## Proteome of mouse bone marrow-derived macrophages during uptake of IgG-coated hydrogel particles (rows 1–255 of 6125)

Macrophages were grown from mouse bone marrow and then allowed to engulf IgG-coated hydrogel microparticles, either stiff (18 kPa) or soft (0.6 kPa), for 10 minutes before being collected on ice. The study's aim was to see how target rigidity shapes phagocytosis, and it points to beta-2 integrins as the mechanosensing link. This page covers the total protein content, taken from the peptides left over after phosphopeptides were enriched away, with both stiffness conditions combined.

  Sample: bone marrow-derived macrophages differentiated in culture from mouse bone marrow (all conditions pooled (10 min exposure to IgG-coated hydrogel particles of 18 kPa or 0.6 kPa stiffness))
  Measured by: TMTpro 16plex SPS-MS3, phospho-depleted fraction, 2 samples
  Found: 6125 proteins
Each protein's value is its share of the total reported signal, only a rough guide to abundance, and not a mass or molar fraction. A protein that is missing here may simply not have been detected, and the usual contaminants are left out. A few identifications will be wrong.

| gene name | name | abundance (ppm) |
| --- | --- | --- |
| Ahnak | AHNAK nucleoprotein (desmoyokin) | 11000 |
| Plec | Plectin | 6500 |
| Actb | Actin, beta | 5000 |
| Myh9 | Myosin-9 | 4800 |
| Dync1h1 | Cytoplasmic dynein 1 heavy chain 1 | 4600 |
| Flna | Filamin-A | 4200 |
| Tln1 | Talin-1 | 3600 |
| Iqgap1 | Ras GTPase-activating-like protein IQGAP1 | 3600 |
| Rnf213 | E3 ubiquitin-protein ligase RNF213 | 3400 |
| Macf1 | Microtubule-actin cross-linking factor 1 | 3400 |
| Hspa8 | Uncharacterized protein | 3200 |
| Vim | IF rod domain-containing protein | 3100 |
| Gapdh | Glyceraldehyde-3-phosphate dehydrogenase | 2700 |
| Lrp1 | Low density lipoprotein receptor-related protein 1 | 2700 |
| Cltc | MKIAA0034 protein | 2700 |
| Pkm | Pyruvate kinase PKM | 2600 |
| Eno1 | Enolase 1, alpha non-neuron | 2500 |
| Eef1a1 | Elongation factor 1-alpha 1 | 2500 |
| Rrbp1 | Ribosome-binding protein 1 | 2500 |
| Hsp90ab1 | Heat shock protein 84b | 2100 |
| Eef2 | Elongation factor 2 | 2000 |
| Spna2 | Spna2 protein | 1900 |
| Lcp1 | Plastin-2 | 1800 |
| Pgk1 | Phosphoglycerate kinase 1 | 1800 |
| Actn4 | Actinin alpha 4 | 1800 |
| Cap1 | Adenylyl cyclase-associated protein 1 | 1700 |
| Myof | Myoferlin | 1600 |
| P4hb | Protein disulfide-isomerase | 1600 |
| Sptbn1 | Spectrin beta chain, non-erythrocytic 1 | 1600 |
| Aldoa | Fructose-bisphosphate aldolase | 1600 |
| Ldha | L-lactate dehydrogenase | 1600 |
| Ckap5 | Cytoskeleton-associated protein 5 | 1600 |
| Eea1 | Early endosome antigen 1 | 1500 |
| Snrnp200 | U5 small nuclear ribonucleoprotein 200 kDa helicase | 1500 |
| Calr | Calreticulin | 1500 |
| Hdlbp | Vigilin | 1400 |
| Tuba1c | Tubulin alpha chain | 1400 |
| Hspa5 | Endoplasmic reticulum chaperone BiP | 1400 |
| Copa | Coatomer subunit alpha | 1300 |
| Hsp90b1 | Heat shock protein 90, beta (Grp94), member 1 | 1300 |
| Prpf8 | Pre-mRNA-processing-splicing factor 8 | 1300 |
| Pdia4 | Protein disulfide-isomerase A4 | 1300 |
| Eif3a | Eukaryotic translation initiation factor 3 subunit A | 1300 |
| Msn | Moesin | 1300 |
| Prdx1 | Peroxiredoxin-1 | 1300 |
| Tpr | Nuclear pore complex-associated intranuclear coiled-coil protein TPR | 1200 |
| Vps13c | Intermembrane lipid transfer protein VPS13C | 1200 |
| Lgals1 | Galectin-1 | 1200 |
| Uggt1 | UDP-glucose:glycoprotein glucosyltransferase 1 | 1200 |
| H2bc12 | Histone H2B type 1-K | 1200 |
| Dock2 | Dedicator of cytokinesis protein 2 | 1200 |
| Ctsd | Peptidase A1 domain-containing protein | 1200 |
| Pdia3 | Protein disulfide-isomerase A3 | 1200 |
| Ranbp2 | E3 SUMO-protein ligase RanBP2 | 1200 |
| Atp1a1 | Sodium/potassium-transporting ATPase subunit alpha-1 | 1200 |
| Hnrnpu | Uncharacterized protein | 1200 |
| Numa1 | Nuclear mitotic apparatus protein 1 | 1100 |
| Hspd1 | 60 kDa heat shock protein, mitochondrial | 1100 |
| Psap | Uncharacterized protein | 1100 |
| Fasn | Carrier domain-containing protein | 1100 |
| Wdr1 | WD_REPEATS_REGION domain-containing protein | 1100 |
| Stab1 | Stabilin-1 | 1100 |
| Atp2a2 | Sarcoplasmic/endoplasmic reticulum calcium ATPase 2 | 1100 |
| Ctsb | Cathepsin B | 1100 |
| Rnh1 | Ribonuclease inhibitor | 1100 |
| Dab2 | Disabled homolog 2 | 1100 |
| Dnmt1 | DNA (cytosine-5)-methyltransferase 1 | 1100 |
| Cyfip1 | Cytoplasmic FMR1-interacting protein 1 | 1100 |
| Vcp | Transitional endoplasmic reticulum ATPase | 1100 |
| Cct5 | T-complex protein 1 subunit epsilon | 1100 |
| Itgam | Integrin alpha-M | 1100 |
| Anpep | Aminopeptidase N | 1000 |
| Flnb | Filamin-B | 1000 |
| Tkt | Transketolase | 1000 |
| Aars1 | Alanine--tRNA ligase, cytoplasmic | 1000 |
| Eprs1 | Bifunctional glutamate/proline--tRNA ligase | 1000 |
| Copb1 | Coatomer subunit beta | 1000 |
| Rpn1 | Dolichyl-diphosphooligosaccharide--protein glycosyltransferase subunit 1 | 1000 |
| Diap1 | Protein diaphanous homolog 1 | 1000 |
| Ptk2b | Protein-tyrosine kinase 2-beta | 1000 |
| Myo5a | Unconventional myosin-Va | 1000 |
| Tubb5 | Tubulin beta-5 chain | 1000 |
| Atp6v1a | V-type proton ATPase catalytic subunit A | 990 |
| Hspa4 | MKIAA4025 protein | 980 |
| Tpp2 | Uncharacterized protein | 980 |
| Pdcd6ip | MKIAA1375 protein | 980 |
| Gm20390 | Nucleoside diphosphate kinase | 970 |
| Parp14 | Protein mono-ADP-ribosyltransferase PARP14 | 960 |
| Ubr4 | E3 ubiquitin-protein ligase UBR4 | 960 |
| Ncl | Uncharacterized protein | 950 |
| Por | NADPH--cytochrome P450 reductase | 950 |
| Cct2 | Chaperonin subunit 2 (Beta), isoform CRA_a | 950 |
| Tpi1 | Triosephosphate isomerase | 940 |
| Mybbp1a | Myb-binding protein 1A | 940 |
| Psmd2 | 26S proteasome non-ATPase regulatory subunit 2 | 940 |
| Samhd1 | Deoxynucleoside triphosphate triphosphohydrolase SAMHD1 | 940 |
| Tcp1 | T-complex protein 1 subunit alpha | 940 |
| Lgals3 | Galectin | 940 |
| Ddx21 | Nucleolar RNA helicase 2 | 930 |
| Lmna | Prelamin-A/C | 930 |
| Ifi204 | Interferon-activable protein 204 | 930 |
| Plcg2 | 1-phosphatidylinositol 4,5-bisphosphate phosphodiesterase gamma-2 | 930 |
| Arpc2 | Actin-related protein 2/3 complex subunit 2 | 920 |
| Cndp2 | Cytosolic non-specific dipeptidase | 920 |
| Iars1 | Isoleucine--tRNA ligase, cytoplasmic | 920 |
| Ckb | Creatine kinase B-type | 920 |
| Hsp90aa1 | Heat shock protein HSP 90-alpha | 920 |
| Taldo1 | Transaldolase | 910 |
| Chd4 | Chromodomain-helicase-DNA-binding protein 4 | 910 |
| Ehd1 | EH-domain containing 1 | 910 |
| Pygl | Glycogen phosphorylase, liver form | 910 |
| Smc2 | Structural maintenance of chromosomes protein 2 | 900 |
| Parp1 | Poly [ADP-ribose] polymerase | 900 |
| Cfl1 | Cofilin 1, non-muscle | 900 |
| Atp5f1a | ATP synthase F(1) complex subunit alpha, mitochondrial | 900 |
| Aco2 | Aconitate hydratase, mitochondrial | 880 |
| Igf2r | Insulin-like growth factor 2 receptor | 880 |
| Pgd | 6-phosphogluconate dehydrogenase, decarboxylating | 880 |
| Kif5b | Kinesin-1 heavy chain | 880 |
| Cand1 | Cullin-associated NEDD8-dissociated protein 1 | 880 |
| Eif4g2 | Eukaryotic translation initiation factor 4, gamma 2 | 870 |
| Gdi2 | Rab GDP dissociation inhibitor | 870 |
| Stip1 | Stress-induced-phosphoprotein 1 | 860 |
| Gvin1 | Interferon-induced very large GTPase 1 | 860 |
| Lars1 | Leucine--tRNA ligase, cytoplasmic | 860 |
| Hyou1 | Hypoxia up-regulated protein 1 | 860 |
| Uba1 | UBA_e1_C domain-containing protein | 850 |
| F13a1 | TGc domain-containing protein | 850 |
| Inpp5d | Phosphatidylinositol 3,4,5-trisphosphate 5-phosphatase 1 | 850 |
| Ddx3x | Ddx3x protein | 850 |
| Atp5f1b | ATP synthase F(1) complex catalytic subunit beta, mitochondrial | 850 |
| Stat1 | Signal transducer and activator of transcription | 850 |
| Esd | S-formylglutathione hydrolase | 850 |
| Ywhae | 14-3-3 protein epsilon | 850 |
| Cct8 | MKIAA0002 protein | 840 |
| Gcn1 | Stalled ribosome sensor GCN1 | 840 |
| Nckap1l | Nck-associated protein 1-like | 840 |
| Ptpn6 | Tyrosine-protein phosphatase non-receptor type 6 | 840 |
| Glg1 | Golgi apparatus protein 1 | 840 |
| Dock10 | Dedicator of cytokinesis protein 10 | 840 |
| Vcl | Vinculin | 830 |
| Nsf | Vesicle-fusing ATPase | 820 |
| Eif5b | Eukaryotic translation initiation factor 5B | 820 |
| Ap3d1 | AP-3 complex subunit delta-1 | 820 |
| Mpeg1 | Macrophage-expressed gene 1 protein | 820 |
| Ppia | Peptidyl-prolyl cis-trans isomerase | 810 |
| Acly | ATP-citrate synthase | 810 |
| Map4 | Microtubule-associated protein 4 | 810 |
| Nampt | Nicotinamide phosphoribosyltransferase | 810 |
| Ipo5 | Importin-5 | 810 |
| Hadha | Trifunctional enzyme subunit alpha, mitochondrial | 800 |
| Idh1 | Isocitrate dehydrogenase [NADP] cytoplasmic | 800 |
| Rps4x | Small ribosomal subunit protein eS4 | 800 |
| Smc1a | Structural maintenance of chromosomes protein 1A | 800 |
| Mcm6 | DNA helicase | 800 |
| Dnajc13 | DnaJ heat shock protein family (Hsp40) member C13 | 800 |
| Dhx9 | ATP-dependent RNA helicase A | 800 |
| Cct4 | T-complex protein 1 subunit delta | 800 |
| Coro1c | Coronin | 790 |
| Smchd1 | Structural maintenance of chromosomes flexible hinge domain-containing protein 1 | 790 |
| Gsn | Gelsolin | 790 |
| Lmnb1 | Lamin-B1 | 790 |
| Birc6 | UBIQUITIN_CONJUGAT_2 domain-containing protein | 790 |
| Smc3 | Structural maintenance of chromosomes protein 3 | 790 |
| Myo9b | Unconventional myosin-IXb | 790 |
| Epb4.1l2 | Band 4.1-like protein 2 | 780 |
| Canx | Uncharacterized protein | 780 |
| Fn1 | Fibronectin | 770 |
| Rtn4 | Reticulon-4 | 770 |
| Flii | Protein flightless-1 homolog | 770 |
| Cct7 | T-complex protein 1 subunit eta | 770 |
| Pcna | Proliferating cell nuclear antigen | 770 |
| Anxa5 | Annexin A5 | 770 |
| Ptprc | Receptor-type tyrosine-protein phosphatase C | 770 |
| Rps6ka3 | Ribosomal protein S6 kinase alpha-3 | 760 |
| Xdh | Xanthine dehydrogenase/oxidase | 760 |
| Ddx5 | DEAD (Asp-Glu-Ala-Asp) box polypeptide 5 | 760 |
| Anxa1 | Annexin | 760 |
| Esyt1 | Extended synaptotagmin-1 | 760 |
| Prep | Prolyl endopeptidase | 760 |
| Cct3 | T-complex protein 1 subunit gamma | 760 |
| Sgpl1 | MKIAA1252 protein | 760 |
| Psmd13 | 26S proteasome non-ATPase regulatory subunit 13 | 760 |
| Hspa9 | Stress-70 protein, mitochondrial | 760 |
| Uba6 | Ubiquitin-like modifier-activating enzyme 6 | 760 |
| Itgb2 | Integrin beta | 760 |
| Atp6v1c1 | V-type proton ATPase subunit C 1 | 760 |
| Ywhag | 14-3-3 protein gamma subtype | 760 |
| Hip1 | Huntingtin-interacting protein 1 | 750 |
| Anxa2 | Annexin | 750 |
| Vps35 | Vacuolar protein sorting-associated protein 35 | 750 |
| Hcls1 | Hematopoietic lineage cell-specific protein | 750 |
| Ywhaz | 14-3-3 protein zeta/delta | 750 |
| Psmc5 | AAA domain-containing protein | 750 |
| Dock8 | Dedicator of cytokinesis protein 8 | 750 |
| Snd1 | Staphylococcal nuclease domain-containing protein 1 | 750 |
| Mcm3 | DNA helicase | 750 |
| Pgam1 | Phosphoglycerate mutase | 740 |
| Aldh2 | Aldehyde dehydrogenase 2, mitochondrial, isoform CRA_b | 740 |
| Rplp0 | 60S acidic ribosomal protein P0 | 740 |
| Syncrip | Heterogeneous nuclear ribonucleoprotein Q | 730 |
| Ap1b1 | AP-1 complex subunit beta-1 | 730 |
| Mvp | Major vault protein | 730 |
| Golgb1 | Golgb1 protein | 730 |
| Immt | MICOS complex subunit Mic60 | 730 |
| Ddx1 | ATP-dependent RNA helicase DDX1 | 720 |
| Abr | Active breakpoint cluster region-related protein | 720 |
| Ehd4 | EH-domain containing 4 | 720 |
| Actn1 | Alpha-actinin-1 | 720 |
| Myo1f | Myosin IF | 720 |
| Eef1g | Elongation factor 1-gamma | 720 |
| Eif4g1 | Eukaryotic translation initiation factor 4 gamma 1 | 720 |
| Pygb | Alpha-1,4 glucan phosphorylase | 720 |
| Tars1 | Threonine--tRNA ligase 1, cytoplasmic | 720 |
| Erap1 | Endoplasmic reticulum aminopeptidase 1 | 710 |
| Mdh2 | Malate dehydrogenase, mitochondrial | 710 |
| Top2b | DNA topoisomerase 2-beta | 710 |
| Capn2 | Calpain-2 catalytic subunit | 700 |
| Cat | Catalase | 700 |
| Tfrc | Transferrin receptor, isoform CRA_a | 690 |
| Gpnmb | Transmembrane glycoprotein NMB | 690 |
| Hk2 | Hexokinase-2 | 690 |
| Ssb | Sjogren syndrome antigen B, isoform CRA_a | 690 |
| Anxa4 | Annexin A4 | 690 |
| Ecpas | Proteasome adapter and scaffold protein ECM29 | 690 |
| Trip11 | Thyroid hormone receptor interactor 11 | 680 |
| Cse1l | Exportin-2 | 680 |
| Clip1 | CAP-Gly domain-containing linker protein 1 | 680 |
| Myo1g | Unconventional myosin-Ig | 670 |
| Smc4 | Structural maintenance of chromosomes protein | 670 |
| Mthfd1 | C-1-tetrahydrofolate synthase, cytoplasmic | 670 |
| Xpo1 | Exportin-1 | 670 |
| Tagln2 | Transgelin-2 | 670 |
| Arhgdia | Rho GDP-dissociation inhibitor 1 | 670 |
| Top2a | DNA topoisomerase 2-alpha | 670 |
| Eif4a1 | Uncharacterized protein | 660 |
| Pabpc1 | Polyadenylate-binding protein 1 | 660 |
| Fmnl1 | Formin-like protein 1 | 660 |
| Copb2 | Coatomer subunit beta' | 660 |
| Snx5 | Sorting nexin | 660 |
| Capzb | F-actin-capping protein subunit beta | 660 |
| Rtcb | RNA-splicing ligase RtcB homolog | 660 |
| Mthfd1l | Monofunctional C1-tetrahydrofolate synthase, mitochondrial | 650 |
| Prrc2c | Protein PRRC2C | 650 |
| Dctn1 | Dynactin subunit 1 | 650 |
| Eftud2 | Tr-type G domain-containing protein | 650 |
| Kpnb1 | Importin N-terminal domain-containing protein | 650 |
| Cast | Calpastatin | 650 |
| Rangap1 | Rangap1 protein | 640 |
| Gpi | Glucose-6-phosphate isomerase | 640 |
| Rab1 | RAB1, member RAS oncogene family, isoform CRA_a | 640 |
| Sucla2 | Succinate--CoA ligase [ADP-forming] subunit beta, mitochondrial | 640 |
| Glud1 | Glutamate dehydrogenase 1, mitochondrial | 640 |
| Cct6a | Uncharacterized protein | 640 |
| Mtrex | Exosome RNA helicase MTR4 | 640 |

The most abundant proteins are cytoskeletal and adhesion components: AHNAK, plectin, beta-actin, non-muscle myosin IIA, filamin A, talin-1 and IQGAP1. This fits adherent phagocytes that are building actin-rich cups. Leukocyte-restricted proteins such as plastin-2 and DOCK2 also rank highly, while very long proteins like AHNAK, plectin and dynein heavy chain yield many peptides and may rank above their true molar abundance. The replicates are separate culture plates from one pool of bone marrow from three mice, not independent animals.